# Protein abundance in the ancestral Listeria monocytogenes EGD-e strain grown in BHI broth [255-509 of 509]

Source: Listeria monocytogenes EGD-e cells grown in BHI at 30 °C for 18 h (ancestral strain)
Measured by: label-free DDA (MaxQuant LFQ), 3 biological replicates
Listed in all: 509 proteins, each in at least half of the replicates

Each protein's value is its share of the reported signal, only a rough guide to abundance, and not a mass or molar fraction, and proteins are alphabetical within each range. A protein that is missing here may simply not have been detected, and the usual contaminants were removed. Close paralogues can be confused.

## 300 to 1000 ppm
Gene name	Protein
apt	Adenine phosphoribosyltransferase
atpG	ATP synthase gamma chain
atpH	ATP synthase subunit delta
cydA	CydA protein
cysS	Cysteine--tRNA ligase
dapA	4-hydroxy-tetrahydrodipicolinate synthase
dapB	4-hydroxy-tetrahydrodipicolinate reductase
ddl	D-alanine--D-alanine ligase
der	GTPase Der
ezrA	Septation ring formation regulator EzrA
fabG	FabG protein
ffh	Signal recognition particle protein
fruA	FruA protein
ftsY	Signal recognition particle receptor FtsY
fur	Fur protein
gcvPB	Probable glycine dehydrogenase (decarboxylating) subunit 2
glmU	Bifunctional protein GlmU
gyrA	DNA gyrase subunit A
gyrB	DNA gyrase subunit B
hemL1	Glutamate-1-semialdehyde 2,1-aminomutase 1
hemL2	Glutamate-1-semialdehyde 2,1-aminomutase 2
hslU	ATP-dependent protease ATPase subunit HslU
lacD	Tagatose 1,6-diphosphate aldolase
lemA	Listeria epitope LemA
lmo0152	Lmo0152 protein
lmo0191	Carbohydrate deacetylase
lmo0241	Lmo0241 protein
lmo0287	Lmo0287 protein
lmo0354	Lmo0354 protein
lmo0356	Lmo0356 protein
lmo0398	Lmo0398 protein
lmo0487	Lmo0487 protein
lmo0521	Lmo0521 protein
lmo0541	Lmo0541 protein
lmo0663	Lmo0663 protein
lmo0664	Lmo0664 protein
lmo0713	Lmo0713 protein
lmo0774	Lmo0774 protein
lmo0791	Lmo0791 protein
lmo0931	Lipoate--protein ligase
lmo0955	Lmo0955 protein
lmo0978	Branched-chain-amino-acid aminotransferase
lmo0982	Lmo0982 protein
lmo1059	Lmo1059 protein
lmo1082	dTDP-4-dehydrorhamnose 3,5-epimerase
lmo1083	dTDP-glucose 4,6-dehydratase
lmo1239	dITP/XTP pyrophosphatase
lmo1354	Lmo1354 protein
lmo1372	2-oxoisovalerate dehydrogenase subunit alpha
lmo1389	Lmo1389 protein
lmo1415	Lmo1415 protein
lmo1423	Lmo1423 protein
lmo1431	Lmo1431 protein
lmo1436	Aspartokinase
lmo1529	Lmo1529 protein
lmo1611	Lmo1611 protein
lmo1636	Lmo1636 protein
lmo1699	Lmo1699 protein
lmo1726	Lmo1726 protein
lmo1814	Lmo1814 protein
lmo1935	Lmo1935 protein
lmo2125	Maltodextrin-binding protein
lmo2154	Ribonucleoside-diphosphate reductase subunit beta
lmo2192	Lmo2192 protein
lmo2248	Lmo2248 protein
lmo2371	Lmo2371 protein
lmo2372	Lmo2372 protein
lmo2515	Lmo2515 protein
lmo2660	Transketolase
lmo2663	Lmo2663 protein
lmo2696	Lmo2696 protein
lmo2703	Nucleoid-associated protein lmo2703
luxS	S-ribosylhomocysteine lyase
map	Methionine aminopeptidase
mbl	Mbl protein
metG	Methionine--tRNA ligase
nadE	NH(3)-dependent NAD(+) synthetase
namA	NADPH dehydrogenase
pgdA	Peptidoglycan-N-acetylglucosamine deacetylase PgdA
prfA	Peptide chain release factor 1
psuG	Pseudouridine-5-phosphate glycosidase
pyrH	Uridylate kinase
resD	ResD protein
rpmB	Large ribosomal subunit protein bL28
rpmI	Large ribosomal subunit protein bL35
rpoY	DNA-directed RNA polymerase subunit epsilon
RsbR	RsbR protein
rsbS	RsbS protein
rsbT	RsbT protein
rsbV	Anti-sigma-B factor antagonist
sigA	RNA polymerase sigma factor SigA
tarJ	Ribulose-5-phosphate reductase
thrS	Threonine--tRNA ligase
thyA	Thymidylate synthase
tilS/hprT	Bifunctional protein TilS/HprT
topA	DNA topoisomerase 1
tpx	Thiol peroxidase
uvrA	UvrABC system protein A

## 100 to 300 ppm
Gene	Protein
accA	Acetyl-coenzyme A carboxylase carboxyl transferase subunit alpha
ami	Autolysin, amidase
ansB	AnsB protein
aroC	Chorismate synthase
aspB	Aminotransferase
azoR1	FMN-dependent NADH:quinone oxidoreductase 1
cheA	Chemotaxis protein CheA
citB	Aconitate hydratase
cmk	Cytidylate kinase
cshB	DEAD-box ATP-dependent RNA helicase CshB
cspLB	Cold shock-like protein CspLB
dat	D-alanine aminotransferase
dps	DNA protection during starvation protein
ftsK	DNA translocase FtsK
gatC	Aspartyl/glutamyl-tRNA(Asn/Gln) amidotransferase subunit C
gcvT	Aminomethyltransferase
gmk	Guanylate kinase
hbp2	Hemin/hemoglobin-binding protein 2
lepA	Elongation factor 4
lmo0027	Lmo0027 protein
lmo0047	Lmo0047 protein
lmo0098	Lmo0098 protein
lmo0110	Lmo0110 protein
lmo0163	Lmo0163 protein
lmo0181	Lmo0181 protein
lmo0193	Lmo0193 protein
lmo0272	Lmo0272 protein
lmo0278	Lmo0278 protein
lmo0319	Lmo0319 protein
lmo0483	Lmo0483 protein
lmo0512	Lmo0512 protein
lmo0534	UPF0210 protein lmo0534
lmo0536	Lmo0536 protein
lmo0613	Lmo0613 protein
lmo0653	Lmo0653 protein
lmo0685	Lmo0685 protein
lmo0714	Lmo0714 protein
lmo0718	Lmo0718 protein
lmo0739	Lmo0739 protein
lmo0811	Lmo0811 protein
lmo0813	Lmo0813 protein
lmo0906	Lmo0906 protein
lmo0956	Lmo0956 protein
lmo0983	Glutathione peroxidase
lmo1058	UPF0223 protein lmo1058
lmo1065	UPF0637 protein lmo1065
lmo1068	Lmo1068 protein
lmo1077	Lmo1077 protein
lmo1092	Nicotinate phosphoribosyltransferase
lmo1235	Aspartokinase
lmo1283	Lmo1283 protein
lmo1395	Lmo1395 protein
lmo1414	Lmo1414 protein
lmo1510	Lmo1510 protein
lmo1683	Lmo1683 protein
lmo1688	Lmo1688 protein
lmo1710	Lmo1710 protein
lmo1737	Lmo1737 protein
lmo1820	Lmo1820 protein
lmo1822	Lmo1822 protein
lmo1858	Lmo1858 protein
lmo1863	DegV domain-containing protein lmo1863
lmo1886	Metal-dependent carboxypeptidase
lmo1949	Pseudouridine synthase
lmo2110	Lmo2110 protein
lmo2114	Lmo2114 protein
lmo2194	Lmo2194 protein
lmo2199	Lmo2199 protein
lmo2209	Lmo2209 protein
lmo2358	Glucosamine-6-phosphate deaminase
lmo2406	Lmo2406 protein
lmo2426	Lmo2426 protein
lmo2487	Lmo2487 protein
lmo2518	Lmo2518 protein
lmo2586	Lmo2586 protein
lmo2674	Lmo2674 protein
lmo2683	Lmo2683 protein
lmo2700	Lmo2700 protein
lmo2714	Cell wall protein Lmo2714
lmo2720	Lmo2720 protein
lmo2754	Lmo2754 protein
lmo2800	Lmo2800 protein
lmo2824	Lmo2824 protein
menD	2-succinyl-5-enolpyruvyl-6-hydroxy-3-cyclohexene-1-carboxylate synthase
minD	Site-determining protein
mnmG	tRNA uridine 5-carboxymethylaminomethyl modification enzyme MnmG
mogR	Motility gene repressor MogR
murA1	UDP-N-acetylglucosamine 1-carboxyvinyltransferase 1
nadK2	NAD kinase 2
nusB	Transcription antitermination protein NusB
panB	3-methyl-2-oxobutanoate hydroxymethyltransferase
parC	DNA topoisomerase 4 subunit A
pcrA	ATP-dependent DNA helicase
polA	DNA polymerase I
prfB	Peptide chain release factor 2
prmA	Ribosomal protein L11 methyltransferase
proC	Pyrroline-5-carboxylate reductase
prs2	Putative ribose-phosphate pyrophosphokinase 2
purB	Adenylosuccinate lyase
rph	Ribonuclease PH
rpoZ	DNA-directed RNA polymerase subunit omega
rqcP	RQC P-site tRNA stabilizing factor
rsbW	Serine-protein kinase RsbW
rsfS	Ribosomal silencing factor RsfS
ssb1/ssb2	Single-stranded DNA-binding protein 1
stp	Serine/threonine phosphatase stp
uvrB	UvrABC system protein B
yhaM	3'-5' exoribonuclease YhaM

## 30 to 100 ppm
Symbol	Name
accD	Acetyl-coenzyme A carboxylase carboxyl transferase subunit beta
deoD	Purine nucleoside phosphorylase DeoD-type
ecfA1	Energy-coupling factor transporter ATP-binding protein EcfA1
era	GTPase Era
fruB	Tagatose-6-phosphate kinase
gpmA	2,3-bisphosphoglycerate-dependent phosphoglycerate mutase
hemB	Delta-aminolevulinic acid dehydratase
hisC	Histidinol-phosphate aminotransferase
isdG	Heme-degrading monooxygenase
lmo0185	Lmo0185 protein
lmo0261	Lmo0261 protein
lmo0305	Lmo0305 protein
lmo0402	Lmo0402 protein
lmo0609	Lmo0609 protein
lmo0688	Lmo0688 protein
lmo0848	Lmo0848 protein
lmo1012	N-acetyldiaminopimelate deacetylase
lmo1022	Lmo1022 protein
lmo1393	Lmo1393 protein
lmo1401	Lmo1401 protein
lmo1457	Putative pyruvate, phosphate dikinase regulatory protein 1
lmo1463	Cytidine deaminase
lmo1467	Lmo1467 protein
lmo1595	Lmo1595 protein
lmo1637	Lmo1637 protein
lmo1782	Lmo1782 protein
lmo2247	Lmo2247 protein
lmo2360	Transmembrane protein
lmo2401	Lmo2401 protein
lmo2592	Lmo2592 protein
lmo2761	Lmo2761 protein
lmo2823	Lmo2823 protein
mecA	Adapter protein MecA
msrA	Peptide methionine sulfoxide reductase MsrA
msrB	Peptide methionine sulfoxide reductase MsrB
murD	UDP-N-acetylmuramoylalanine--D-glutamate ligase
murE	UDP-N-acetylmuramoyl-L-alanyl-D-glutamate--2,6-diaminopimelate ligase
murF	UDP-N-acetylmuramoyl-tripeptide--D-alanyl-D-alanine ligase
mutS	DNA mismatch repair protein MutS
nifJ	Pyruvate-flavodoxin oxidoreductase
pdxT	Pyridoxal 5'-phosphate synthase subunit PdxT
ppaX	Pyrophosphatase PpaX
proA	Gamma-glutamyl phosphate reductase
ribCF	Bifunctional riboflavin kinase/FMN adenylyltransferase
rsmH	Ribosomal RNA small subunit methyltransferase H
thiI	Probable tRNA sulfurtransferase
trpS	Tryptophan--tRNA ligase
tsaD	tRNA N6-adenosine threonylcarbamoyltransferase
yabA	Replication initiation control protein YabA